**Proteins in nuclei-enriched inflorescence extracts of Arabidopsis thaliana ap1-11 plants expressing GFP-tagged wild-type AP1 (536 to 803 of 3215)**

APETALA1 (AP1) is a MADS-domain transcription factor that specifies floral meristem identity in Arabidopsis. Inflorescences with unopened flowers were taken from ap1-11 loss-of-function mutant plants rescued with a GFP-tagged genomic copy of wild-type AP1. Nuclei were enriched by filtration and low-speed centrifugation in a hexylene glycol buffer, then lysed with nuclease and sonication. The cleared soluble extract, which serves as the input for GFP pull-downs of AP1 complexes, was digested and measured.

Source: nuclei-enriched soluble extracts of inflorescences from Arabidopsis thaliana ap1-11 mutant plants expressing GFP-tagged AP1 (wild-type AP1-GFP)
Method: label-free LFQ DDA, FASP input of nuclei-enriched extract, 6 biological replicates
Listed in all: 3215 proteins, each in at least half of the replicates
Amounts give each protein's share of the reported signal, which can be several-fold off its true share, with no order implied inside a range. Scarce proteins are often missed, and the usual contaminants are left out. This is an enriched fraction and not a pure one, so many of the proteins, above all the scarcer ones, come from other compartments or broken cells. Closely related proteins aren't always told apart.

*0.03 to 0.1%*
symbol	protein	usual_location
ABCG11	ABC transporter G family member 11	cell membrane
ACT8	Actin-8	cytoplasm and cytoskeleton
ADK1	Adenosine kinase 1	
ARF1/ARF2-A/ARF2-B	ADP-ribosylation factor 1	Golgi and endosome
At1g23190	Probable phosphoglucomutase, cytoplasmic 1	cytoplasm
At1g30230	Elongation factor 1-delta 1	
At1g64650	Molybdate-anion transporter	
At2g18900	Transducin/WD40 repeat-like superfamily protein	
At2g28680	Cupin family protein	
At2g43770	At2g43770	
At3g07010	Probable pectate lyase 8	
At3g07680	Transmembrane emp24 domain-containing protein p24beta2	Golgi
At3g49601	Pre-mRNA-splicing factor	
At4g24780	Probable pectate lyase 18	
At5g09550	Guanosine nucleotide diphosphate dissociation inhibitor At5g09550	
At5g19510	Elongation factor 1-beta 2	
CAD9	Probable cinnamyl alcohol dehydrogenase 9	
DL4605C	Pleckstrin homology (PH) domain-containing protein	
EIF4A1	Eukaryotic initiation factor 4A-1	cytoplasm
ERDJ2A	DnaJ protein ERDJ2A	endoplasmic reticulum
ERDJ3B	DnaJ protein ERDJ3B	endoplasmic reticulum
F14P3.15	Eukaryotic translation initiation factor 3 subunit M	
GPAT4	Glycerol-3-phosphate 2-O-acyltransferase 4	membrane
MFC16.13	Small nuclear ribonucleoprotein-associated protein	
NRPA2	DNA-directed RNA polymerase I subunit 2	nucleus
PGD2	6-phosphogluconate dehydrogenase, decarboxylating 2	cytoplasm and cytosol
PHB2	Prohibitin-2, mitochondrial	mitochondrion
PHS2	Alpha-glucan phosphorylase 2, cytosolic	cytoplasm
PRP39		
RH51	DEAD-box ATP-dependent RNA helicase 51	
RH53	DEAD-box ATP-dependent RNA helicase 53, mitochondrial	mitochondrion
RPL36AA	Large ribosomal subunit protein eL42z/eL42y	
RPL7A	Large ribosomal subunit protein uL30z	
RPN3A	26S proteasome non-ATPase regulatory subunit 3 homolog A	
rpoA	DNA-directed RNA polymerase subunit alpha	plastid and chloroplast
RPS7A	Small ribosomal subunit protein eS7z	
RPT2A/RPT2B	26S proteasome regulatory subunit 4 homolog A	cytoplasm and p-body
RPT4A	26S proteasome regulatory subunit 10B homolog A	cytoplasm and nucleus
SAHH2	Adenosylhomocysteinase 2	
SMC1	Structural maintenance of chromosomes protein 1	nucleus and chromosome
SMD3A	Small nuclear ribonucleoprotein SmD3a	cytoplasm and cytosol
SR34	Serine/arginine-rich-splicing factor SR34	nucleus and nucleoplasm
TIF3I1	Eukaryotic translation initiation factor 3 subunit I	cytoplasm
TOM40-1	Mitochondrial import receptor subunit TOM40-1	mitochondrion
TRA1A	Phosphatidylinositol 3-and 4-kinase family protein with FAT domain-containing protein	
TSN1	Ribonuclease TUDOR 1	cytoplasm and cytoplasmic granule
UCR1-1/UCR1-2	Cytochrome b-c1 complex subunit Rieske-1, mitochondrial	mitochondrion
VCS	Enhancer of mRNA-decapping protein 4	cytoplasm and p-body
YchF1	Obg-like ATPase 1	cytoplasm and cytosol

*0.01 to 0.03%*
gene	protein	usual_location
AATP2	ADP,ATP carrier protein 2, chloroplastic	plastid and chloroplast
ABCB2	ABC transporter B family member 2	membrane
ABCC8	ABC transporter C family member 8	membrane
ABCF1	ABC transporter F family member 1	
ACA11	Putative calcium-transporting ATPase 11, plasma membrane-type	membrane
ACC1	Acetyl-CoA carboxylase 1	cytoplasm and cytosol
ACLA-1	ATP-citrate synthase alpha chain protein 1	cytoplasm and cytosol
ACO1	Aconitate hydratase 1	cytoplasm and mitochondrion
ADNT1	Mitochondrial adenine nucleotide transporter ADNT1	mitochondrion
AGO4	Protein argonaute 4	nucleus and nucleolus
ALBA1	Alba DNA/RNA-binding protein	
ALDH11A3	NADP-dependent glyceraldehyde-3-phosphate dehydrogenase	cytoplasm
ALDH12A1	Delta-1-pyrroline-5-carboxylate dehydrogenase 12A1, mitochondrial	mitochondrion
APUM24	Pumilio homolog 24	nucleus and nucleolus
ARP7	Actin-related protein 7	nucleus and cytoplasm
ASNAP2	Alpha-soluble NSF attachment protein 2	membrane
ASP3	Aspartate aminotransferase 3, chloroplastic	plastid and chloroplast
At1g04680	Probable pectate lyase 1	
At1g10490	RNA cytidine acetyltransferase 1	nucleus and nucleolus
At1g14650	Probable splicing factor 3A subunit 1	nucleus
At1g15200	Protein-protein interaction regulator family protein	
At1g30630	Coatomer subunit epsilon-1	cytoplasm and Golgi
At1g49750	At1g49750	
At1g67680	Signal recognition particle subunit SRP72	
At1g79010	NADH dehydrogenase [ubiquinone] iron-sulfur protein 8-A, mitochondrial	mitochondrion
At2g28790	Pathogenesis-related thaumatin superfamily protein	
At2g33220	NADH dehydrogenase [ubiquinone] 1 alpha subcomplex subunit 13-B	mitochondrion
At3g02880	Probable inactive receptor kinase At3g02880	membrane
At3g18790	AT3G18790 protein	
At3g19120	AT3g19120/MVI11_3	
At3g22845	Transmembrane emp24 domain-containing protein p24beta3	Golgi
At3g28790	Transmembrane protein, putative (DUF1216)	
At3g51140	DnaJ (DUF3353)	
At3g53650	Histone H2B.8	nucleus and chromosome
At3g58610	Ketol-acid reductoisomerase, chloroplastic	plastid and chloroplast
At4g08350	Putative transcription elongation factor SPT5 homolog 1	nucleus
At4g10320	Isoleucine--tRNA ligase, cytoplasmic	cytoplasm and cytosol
At4g24330	At4g24330	
At4g30990	ARM repeat superfamily protein	
At4g35785	At4g35785	
At5g05010	Coatomer subunit delta	cytoplasm and Golgi
At5g13450	ATP synthase subunit O, mitochondrial	mitochondrion
At5g14030	Translocon-associated protein subunit beta	
At5g20160	Ribosomal protein L7Ae/L30e/S12e/Gadd45 family protein	
At5g26710	Glutamate--tRNA ligase, cytoplasmic	cytoplasm and cytosol
At5g28040	Probable transcription factor At5g28040	
At5g36230	ARM repeat superfamily protein	
At5g39410	Probable mitochondrial saccharopine dehydrogenase-like oxidoreductase At5g39410	mitochondrion
At5g42570	Endoplasmic reticulum transmembrane protein	
At5g52840	Probable NADH dehydrogenase [ubiquinone] 1 alpha subcomplex subunit 5, mitochondrial	mitochondrion
At5g59870	Probable histone H2A.7	nucleus and chromosome
ATP4	ATP synthase protein MI25	mitochondrion
BDX	Protein BIIDXI	secreted and cell wall
BETAB-AD	Beta-adaptin-like protein B	Golgi and cytoplasmic vesicle
BIG5	Brefeldin A-inhibited guanine nucleotide-exchange protein 5	cytoplasm and cytosol
BIP2	Heat shock 70 kDa protein BIP2	endoplasmic reticulum and nucleus
CALS12	Callose synthase 12	cell membrane
CAT1	Catalase-1	cytoplasm
CENH3	Histone H3-like centromeric protein CENH3	chromosome and centromere
CER3	Very-long-chain aldehyde decarbonylase CER3	endoplasmic reticulum
CESA1	Cellulose synthase A catalytic subunit 1 [UDP-forming]	cell membrane
CHLD	Magnesium-chelatase subunit ChlD, chloroplastic	plastid and chloroplast
CHLP	Geranylgeranyl diphosphate reductase, chloroplastic	plastid and chloroplast
CKA2	Casein kinase II subunit alpha-2	nucleus and nucleolus
COX2	Cytochrome c oxidase subunit 2	mitochondrion
CRD1	Magnesium-protoporphyrin IX monomethyl ester [oxidative] cyclase, chloroplastic	plastid and chloroplast
CRT2	Calreticulin-2	endoplasmic reticulum
CRWN3	Protein CROWDED NUCLEI 3	nucleus and nucleoplasm
CSI1	Protein CELLULOSE SYNTHASE INTERACTIVE 1	cell membrane and Golgi
CSY2	Citrate synthase 2, peroxisomal	peroxisome
CYC1-1	Cytochrome c1 1, heme protein, mitochondrial	mitochondrion
CYP63	Peptidyl-prolyl cis-trans isomerase CYP63	nucleus and nucleoplasm
DBP	Remorin	
DL4250W	At4g16450	
DRP3B	Dynamin-related protein 3B	mitochondrion and peroxisome
EIF2	protein-synthesizing GTPase	
EIF4G	Eukaryotic translation initiation factor 4G	
EMB3003	Dihydrolipoyllysine-residue acetyltransferase component 5 of pyruvate dehydrogenase complex, chloroplastic	plastid and chloroplast
EXPB3	Expansin-B3	secreted and cell wall
F21O3.3	glucan endo-1,3-beta-D-glucosidase	
F8L15_150	KRR1 small subunit processome component	
FAD2	Delta(12)-fatty-acid desaturase	endoplasmic reticulum and microsome membrane
FBA3	Fructose-bisphosphate aldolase 3, chloroplastic	plastid and chloroplast
FGT1	Protein FORGETTER 1	nucleus
FLN1	Fructokinase-like 1, chloroplastic	plastid and chloroplast
FTSH12	ATP-dependent zinc metalloprotease FTSH 12, chloroplastic	plastid and chloroplast
FTSH4	ATP-dependent zinc metalloprotease FTSH 4, mitochondrial	mitochondrion
FTSH5	ATP-dependent zinc metalloprotease FTSH 5, chloroplastic	plastid and chloroplast
GAUT1	Polygalacturonate 4-alpha-galacturonosyltransferase	Golgi
GER3	Germin-like protein subfamily 3 member 3	secreted and extracellular space
GLO1	Glycolate oxidase 1	peroxisome
GLU1	Ferredoxin-dependent glutamate synthase 1, chloroplastic/mitochondrial	plastid and chloroplast
GRF3	14-3-3-like protein GF14 psi	cytoplasm and nucleus
GRF6	14-3-3-like protein G-BOX factor 14 lambda	nucleus and cell membrane
GRP20	Glycine-rich protein 20	
GWD1	Alpha-glucan water dikinase 1, chloroplastic	plastid and chloroplast
HIR4	Hypersensitive-induced response protein 4	cell membrane
HOS1	E3 ubiquitin-protein ligase HOS1	nucleus and cytoplasm
HSP70-10	Heat shock 70 kDa protein 10, mitochondrial	mitochondrion
HSP70-17	Heat shock 70 kDa protein 17	endoplasmic reticulum
IAR4	Pyruvate dehydrogenase E1 component subunit alpha-2, mitochondrial	mitochondrion
INT4	Inositol transporter 4	cell membrane
IRP5	Alba DNA/RNA-binding protein	
LAP1	Leucine aminopeptidase 1	cytoplasm
LHCB4.3	Chlorophyll a-b binding protein CP29.3, chloroplastic	plastid and chloroplast
MDH1	Malate dehydrogenase 1, cytoplasmic	cytoplasm
METK4	S-adenosylmethionine synthase 4	cytoplasm
MIRO1	Mitochondrial Rho GTPase 1	mitochondrion
MLP423	MLP-like protein 423	
MTHFR1	Methylenetetrahydrofolate reductase (NADH) 1	
MURE	UDP-N-acetylmuramoyl-L-alanyl-D-glutamate--2,6-diaminopimelate ligase MurE homolog, chloroplastic	plastid and chloroplast
MXC17.8	AT5g24690/MXC17_8	
NAA15	N-terminal acetyltransferase A complex auxiliary subunit NAA15	
NAP1;1	Nucleosome assembly protein 1;1	nucleus and cytoplasm
NOT10	AT5g35440/MOK9_2	
NRPB3	DNA-directed RNA polymerases II, IV and V subunit 3	nucleus
NUGWD1	At5g11240	
NUP160	Nuclear pore complex protein NUP160	nucleus and nuclear pore complex
NUP85	Nuclear pore complex protein NUP85	nucleus and nuclear pore complex
NUP96	Nuclear pore complex protein NUP96	nucleus and nuclear pore complex
OEP24B	Outer envelope pore protein 24B, chloroplastic	plastid and etioplast membrane
OEP37	Outer envelope pore protein 37, chloroplastic	plastid and chloroplast
OEP80	Outer envelope protein 80, chloroplastic	plastid and chloroplast
PAB2	Polyadenylate-binding protein 2	cytoplasm and nucleus
PAD1	Proteasome subunit alpha type-7-A	cytoplasm and nucleus
PAF1	Proteasome subunit alpha type-1-A	cytoplasm and nucleus
PAP10	Purple acid phosphatase 10	secreted and cytoplasm
PAP24	Probable inactive purple acid phosphatase 24	secreted
PAP6	Purple acid phosphatase 6	secreted
PAS2	Very-long-chain (3R)-3-hydroxyacyl-CoA dehydratase PASTICCINO 2	endoplasmic reticulum and cytoplasm
PCN	WD repeat-containing protein PCN	nucleus
PDIL2-3	Protein disulfide-isomerase 2-3	endoplasmic reticulum
PDIL5-4	Protein disulfide-isomerase 5-4	membrane
PDR2	Probable manganese-transporting ATPase PDR2	endoplasmic reticulum
PECT1	Ethanolamine-phosphate cytidylyltransferase	mitochondrion
PGDH1	D-3-phosphoglycerate dehydrogenase 1, chloroplastic	plastid and chloroplast
PHB1	Prohibitin-1, mitochondrial	mitochondrion
PHYB	Phytochrome B	cytoplasm and nucleus
PLDDELTA	Phospholipase D delta	cell membrane
PORB	Protochlorophyllide reductase B, chloroplastic	plastid and chloroplast
PP2AA2	Serine/threonine-protein phosphatase 2A 65 kDa regulatory subunit A beta isoform	cytoplasm and cytosol
PPI1	Proton pump-interactor 1	cell membrane and endoplasmic reticulum
PPT1	Phosphoenolpyruvate/phosphate translocator 1, chloroplastic	plastid and chloroplast
PSRP5	Large ribosomal subunit protein cL37	plastid and chloroplast
PTAC12	Protein PLASTID TRANSCRIPTIONALLY ACTIVE 12, chloroplastic	plastid and chloroplast
PTAC14	Protein PLASTID TRANSCRIPTIONALLY ACTIVE 14	plastid and chloroplast
PTAC2	Pentatricopeptide repeat-containing protein At1g74850, chloroplastic	plastid and chloroplast
PUMP1	Mitochondrial uncoupling protein 1	mitochondrion
PVA12	Vesicle-associated protein 1-2	endoplasmic reticulum
RABE1C	Ras-related protein RABE1c	Golgi and cell membrane
RAN1/RAN3/RAN2	GTP-binding nuclear protein Ran-1	nucleus
RGP2	UDP-arabinopyranose mutase 2	cytoplasm and cytosol
RH35	DEAD-box ATP-dependent RNA helicase 35	
RH7	DEAD-box ATP-dependent RNA helicase 7	nucleus
RPL13AD	Large ribosomal subunit protein uL13w	
rpl16	Large ribosomal subunit protein uL16c	plastid and chloroplast
RPL18	Large ribosomal subunit protein uL18c	plastid and chloroplast
rpl22	Large ribosomal subunit protein uL22c	plastid and chloroplast
RPL30C/RPL30A	Large ribosomal subunit protein eL30x	
RPL34A	Large ribosomal subunit protein eL34z	
RPL36C	Large ribosomal subunit protein eL36x	
RPL4	Large ribosomal subunit protein uL4c	plastid and chloroplast
RPL7AB	Large ribosomal subunit protein eL8y	
RPN6	26S proteasome non-ATPase regulatory subunit 11 homolog	
RPN8A/RPN8B	26S proteasome non-ATPase regulatory subunit 7 homolog A	
RPS1	Small ribosomal subunit protein bS1c	plastid and chloroplast
RPS11C	Small ribosomal subunit protein uS17x	cytoplasm
RPS17C/RPS17B/RPS17D/…	Small ribosomal subunit protein eS17x	
rps2	Small ribosomal subunit protein uS2c	plastid and chloroplast
RPS3A	Small ribosomal subunit protein uS3z	
rps4	Small ribosomal subunit protein uS4c	plastid and chloroplast
rps5	Small ribosomal subunit protein uS5c	plastid and chloroplast
rps7-A	Small ribosomal subunit protein uS7cz/uS7cy	plastid and chloroplast
RPS7B	Small ribosomal subunit protein eS7y	
RPS9	Small ribosomal subunit protein uS9c	plastid and chloroplast
RPT6A	26S proteasome regulatory subunit 8 homolog A	cytoplasm and nucleus
RSZ21	Serine/arginine-rich splicing factor RSZ21	nucleus
RSZ22	Serine/arginine-rich splicing factor RSZ22	nucleus and nucleolus
SCL30	Serine/arginine-rich SC35-like splicing factor SCL30	nucleus
SCPL24	Serine carboxypeptidase 24	secreted and extracellular space
SDH1-1	Succinate dehydrogenase [ubiquinone] flavoprotein subunit 1, mitochondrial	mitochondrion
SEC10b/SEC10a	Exocyst complex component SEC10b	cytoplasm and cytosol
SFR2	Galactolipid galactosyltransferase SFR2, chloroplastic	plastid and chloroplast
SHM1	Serine hydroxymethyltransferase 1, mitochondrial	mitochondrion and cytoplasm
SMC3	Structural maintenance of chromosomes protein 3	nucleus and cytoplasm
SMD1B	Small nuclear ribonucleoprotein SmD1b	nucleus and nucleolus
SMT2	24-methylenesterol C-methyltransferase 2	
SR45	Serine/arginine-rich splicing factor SR45	nucleus and nucleoplasm
SSRP1	FACT complex subunit SSRP1	nucleus and chromosome
STP2	Sugar transport protein 2	membrane
SUN2	SUN domain-containing protein 2	nucleus and cytoplasm
SWA1	Protein SLOW WALKER 1	nucleus and nucleolus
SYNC1	Asparagine--tRNA ligase, cytoplasmic 1	cytoplasm and cytosol
SYP71	Syntaxin-71	membrane
T32M21_200	AT5g04600/T32M21_200	
TASH3	SH3 domain-containing protein	
THRRS	Threonine--tRNA ligase, mitochondrial 1	mitochondrion and cytoplasm
TMN8	Transmembrane 9 superfamily member 8	endosome membrane and Golgi
TOC132	Translocase of chloroplast 132, chloroplastic	plastid and chloroplast
TOC33	Translocase of chloroplast 33, chloroplastic	plastid and chloroplast
TPP2	Tripeptidyl-peptidase 2	
TUBB4	Tubulin beta-4 chain	cytoplasm and cytoskeleton
TUBB9	Tubulin beta-9 chain	cytoplasm and cytoskeleton
TWD40-1	Transducin/WD40 repeat-like superfamily protein	
TWD40-2	Transducin/WD40 repeat-like superfamily protein	
UBA1	Ubiquitin-activating enzyme E1 1	
UGP2	UTP--glucose-1-phosphate uridylyltransferase 2	cytoplasm
UPL2	E3 ubiquitin-protein ligase UPL2	
VHA-a2	V-type proton ATPase subunit a2	vacuole
VHA-F	V-type proton ATPase subunit F	vacuole
VIPP1	Membrane-associated protein VIPP1, chloroplastic	plastid and chloroplast
VRN1	B3 domain-containing transcription factor VRN1	nucleus
VSP2	Vegetative storage protein 2	
VSR3	Vacuolar-sorting receptor 3	membrane and Golgi
WDR12	Ribosome biogenesis protein WDR12 homolog	nucleus and nucleolus
WHY1	Single-stranded DNA-binding protein WHY1, chloroplastic	plastid and chloroplast
XI-K	Myosin-17	cytoplasm
YAO	U3 snoRNP-associated protein-like YAO	nucleus and nucleolus
YMF19	ATP synthase protein YMF19	mitochondrion